**Keratin, type II cytoskeletal 2 epidermal (KRT2) in Homo sapiens**

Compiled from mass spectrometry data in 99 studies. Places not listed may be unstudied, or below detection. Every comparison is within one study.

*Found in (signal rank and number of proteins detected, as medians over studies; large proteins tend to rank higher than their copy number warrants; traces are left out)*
stratum corneum — #2 of 1800 (2 studies, 2 to 3)
epidermis — #8 of 1000 (5 studies, 3 to 530)
melanoma — #20 of 6100 (2 studies, 13 to 27)
skin epidermis — #4 of 240 (1 study)
skin dermal-epidermal junction — #8 of 920 (1 study)
sweat — #12 of 940 (1 study)
fingerprint skin — #3 of 57 (1 study)
skin — #26 of 1800 (15 studies, middle half 14 to 48)
head and neck squamous cell carcinoma tumor — #120 of 9200 (1 study)
dental plaque (microbial community with Homo sapiens) — #68 of 2500 (1 study)
HGEK-16 gingival keratinocytes (Homo sapiens with Aggregatibacter actinomycetemcomitans) — #88 of 3300 (1 study)
esophageal epithelium — #78 of 2500 (1 study)
HGEK-16 gingival keratinocytes (Homo sapiens with Aggregatibacter aphrophilus) — #100 of 3300 (1 study)
ocular surface — #72 of 1600 (1 study)
HGEK-16 gingival keratinocytes (Homo sapiens with Aggregatibacter aphrophilus with Aggregatibacter actinomycetemcomitans) — #110 of 3300 (1 study)
skin tumor — #160 of 6500 (1 study)
teratoma — #120 of 3400 (1 study)
HGEK-16 gingival keratinocytes — #120 of 3100 (1 study)
wound fluid — #64 of 750 (1 study)
saliva (microbial community with Homo sapiens) — #94 of 1200 (2 studies, 69 to 120)
epidermal keratinocytes — #150 of 2900 (3 studies, 13 to 300)
gingiva — #120 of 1400 (1 study)
dermis — #160 of 1800 (2 studies, 52 to 260)
keratinocytes — #290 of 3900 (4 studies, 18 to 1600)
gingival crevicular fluid (Homo sapiens with microbial community) — #240 of 2500 (1 study)
dental calculus (microbial community with Homo sapiens) — #51 of 100 (1 study)
oral squamous cell carcinoma — #380 of 4600 (1 study)
medulla oblongata — #320 of 2900 (1 study)
saliva — #160 of 780 (8 studies, middle half 130 to 210)
seminal vesicle — #250 of 1800 (1 study)
oral squamous cell carcinoma tissue — #280 of 1700 (1 study)
thyroid — #320 of 2200 (1 study)
gingival epithelial cells — #240 of 1100 (1 study)
cervix — #150 of 460 (1 study)
hair shaft — #160 of 440 (2 studies, 130 to 190)
epidermis of skin equivalent — #470 of 3700 (1 study)
dermal fibroblasts — #470 of 2900 (3 studies, 280 to 580)
dermal interstitial fluid — #330 of 1300 (1 study)
anus — #460 of 2600 (1 study)
prostate — #470 of 2500 (1 study)
tonsil — #570 of 3600 (2 studies, 140 to 1000)
endometrium — #650 of 4000 (1 study)
sputum — #460 of 1800 (3 studies, 180 to 610)
organotypic epidermis — #930 of 6700 (1 study)
HaCaT cells — #820 of 5200 (2 studies, 110 to 1500)
placenta — #630 of 2500 (1 study)
esophagus — #670 of 2800 (4 studies, 390 to 1000)
SiHa cells — #490 of 1400 (1 study)
SCC13 cells — #870 of 4400 (1 study)
melanoma tumor — #820 of 2700 (1 study)
OECM-1 cells — #1300 of 6700 (1 study)
outer foreskin — #400 of 600 (1 study)
SCaBER cells — #1200 of 5400 (1 study)
lung tumor — #1100 of 4100 (2 studies, 990 to 1200)
occipital cortex — #1200 of 3800 (1 study)
A431 cells — #1500 of 6200 (2 studies, 69 to 2900)
parietal cortex — #1200 of 3700 (1 study)
A431/CCKBR cells — #1200 of 3500 (1 study)
skin organoid epidermis — #2000 of 7100 (1 study)
N/TERT-1 keratinocytes — #2000 of 6900 (1 study)
U-87 MG cells — #2200 of 7400 (1 study)
tumor interstitial fluid — #1400 of 2200 (1 study)
temporal lobe — #2200 of 3800 (1 study)
adrenal gland — #2300 of 3600 (1 study)
RKO cells — #3800 of 7400 (1 study)
N/TERT keratinocytes — #3000 of 4700 (1 study)
GAMG cells — #4000 of 7400 (1 study)
MCF7 cells — #4400 of 8300 (1 study)

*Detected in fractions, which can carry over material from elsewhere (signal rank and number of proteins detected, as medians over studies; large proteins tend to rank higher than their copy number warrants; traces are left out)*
skin, amyloid fibril extract — #3 of 1900 (1 study)
skin, soluble ECM extract — #6 of 700 (1 study)
saliva, extracellular vesicles — #48 of 720 (2 studies, 26 to 69)
skin, cellular extract — #81 of 1500 (1 study)
keratinocytes, integrin adhesion complexes — #110 of 1500 (1 study)
DOK cells, migrasomes — #170 of 2300 (1 study)
palmar fascia, decellularized extracellular matrix — #85 of 430 (1 study)
N/TERT keratinocytes, culture medium — #120 of 740 (1 study)
N/TERT keratinocytes, cell surface — #550 of 2800 (1 study)

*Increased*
saliva of adults with stage III grade C periodontitis; 6 months after non-surgical periodontal treatment vs before treatment: 2.4-fold (n=10)
full-thickness skin biopsies from leg wounds of healthy older adults; 2 days after wounding vs 1 day after wounding: 1.5-fold (n=14)
skin tape strips from adults with moderate-to-severe atopic dermatitis, abrocitinib arm; abrocitinib 4 weeks vs before treatment, lesional skin: 3.5-fold (n=11)

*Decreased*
laser-microdissected inner epidermis (excluding stratum corneum) of human skin biopsies; lesional vs non-lesional skin of psoriasis patients: 3.6-fold (n=8)
laser-microdissected inner epidermis (excluding stratum corneum) of human skin biopsies; lesional psoriasis skin vs healthy control skin: 5.9-fold (n=8)

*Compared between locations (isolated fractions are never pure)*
Homo sapiens; inner foreskin vs outer foreskin: 2.2-fold lower (n=26)